Mus musculus Neurotrophic factor BDNF precursor form (Bdnf) [P21237]

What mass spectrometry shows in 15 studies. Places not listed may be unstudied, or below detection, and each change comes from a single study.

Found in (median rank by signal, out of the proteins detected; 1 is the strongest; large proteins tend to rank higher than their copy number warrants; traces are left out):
cerebrospinal fluid: rank 630 of 1500 (4 studies, 400 to 720)
hippocampal neurons: rank 3000 of 8000 (1 study)
cortical neurons: rank 3700 of 8600 (1 study)
hippocampus: rank 3400 of 6600 (2 studies, 3300 to 3400)
hippocampal graft (Homo sapiens with Mus musculus): rank 4900 of 7600 (1 study)
lung fibroblasts: rank 4900 of 7100 (1 study)
primary neurons: rank 5900 of 9200 (1 study)
brain: rank 5800 of 8300 (1 study)

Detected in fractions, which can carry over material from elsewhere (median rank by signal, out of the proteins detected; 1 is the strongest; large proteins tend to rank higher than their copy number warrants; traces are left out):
dermal fibroblasts, culture medium: rank 120 of 440 (1 study)

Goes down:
secreted proteins in concentrated culture supernatant of mouse 9091 pancreatic cancer cells; trametinib plus nintedanib (3 days) vs untreated: 7.2x (n=3)
secreted proteins in concentrated culture supernatant of mouse 9091 pancreatic cancer cells; trametinib plus nintedanib (7 days) vs untreated: 13x (n=3)
cultured dorsal root ganglion explants of adult wild-type mice; oxaliplatin (50 uM, 48 h) vs vehicle: 1.6x (n=4)

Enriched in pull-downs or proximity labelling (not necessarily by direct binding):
biotinylated proteins captured from hippocampal CA1 pyramidal neurons of mice; Homer1 intrabody-TurboID vs control TurboID: quantified only in Homer1-TurboID (n=4)